**Zymomonas mobilis ZMO0035 (Ankyrin)**

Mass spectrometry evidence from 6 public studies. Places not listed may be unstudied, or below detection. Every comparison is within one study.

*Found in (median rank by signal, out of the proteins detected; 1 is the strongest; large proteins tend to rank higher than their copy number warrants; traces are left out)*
* cultured cells; #680 of 1600 (5 studies, 530 to 970)

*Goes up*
* cellobiose-adapted growth vs glucose growth — cell pellets of Zymomonas mobilis ZM4 expressing Caulobacter crescentus glycosyl hydrolase GH3 — 4.3x (n=3)
* 50% hydrolysate vs minimal medium — Zymomonas mobilis ZM4 cultures grown anaerobically — 1.7x (n=3)
* 100% hydrolysate vs minimal medium — Zymomonas mobilis ZM4 cultures grown anaerobically — 1.9x (n=3)

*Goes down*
* sucrose-adapted growth vs glucose growth — extracellular fraction (culture supernatant) of Zymomonas mobilis ZM4 expressing Caulobacter crescentus glycosyl hydrolase GH3 — 1.8x (n=3)
* aerobic vs anaerobic growth, rich medium, growth phase — Zymomonas mobilis ZM4 cells grown in rich medium with glucose — 1.8x (n=3)
* aerobic vs anaerobic growth, rich medium, stationary phase — Zymomonas mobilis ZM4 cells grown in rich medium with glucose — 1.5x (n=3)